Title: Danio rerio rps3 (DNA-(apurinic or apyrimidinic site) lyase)

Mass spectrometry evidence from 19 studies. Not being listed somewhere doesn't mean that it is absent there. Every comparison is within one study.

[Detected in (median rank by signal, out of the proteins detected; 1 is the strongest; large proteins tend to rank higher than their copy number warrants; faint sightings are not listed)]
- larva; rank 71 of 3700 (2 studies, 35 to 110)
- gut; rank 29 of 480 (1 study)
- PAC2 cells; rank 110 of 6400 (1 study)
- larval trunk; rank 130 of 5700 (1 study)
- endothelial cells; rank 75 of 2000 (1 study)
- liver; rank 120 of 3000 (2 studies, 110 to 130)
- embryo; rank 96 of 1000 (2 studies, 76 to 120)
- atrium; rank 280 of 5300 (1 study)
- ventricle; rank 320 of 5000 (1 study)
- testis; rank 150 of 1100 (1 study)
- sperm; rank 520 of 4700 (1 study)
- eye; rank 530 of 1700 (2 studies, 250 to 800)
- gastrointestinal tract; rank 540 of 1700 (1 study)
- telencephalon; rank 400 of 700 (1 study)
- medulla oblongata; rank 410 of 580 (1 study)
- heart; rank 590 of 1200 (1 study)
- tectum and habenula; rank 500 of 720 (1 study)

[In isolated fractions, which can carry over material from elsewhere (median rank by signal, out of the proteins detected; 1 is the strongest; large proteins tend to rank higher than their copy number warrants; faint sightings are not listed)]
- lens, cortex; rank 130 of 1600 (1 study)
- lens, nucleus; rank 190 of 1500 (1 study)
- skeletal muscle, mitochondria; rank 180 of 1100 (1 study)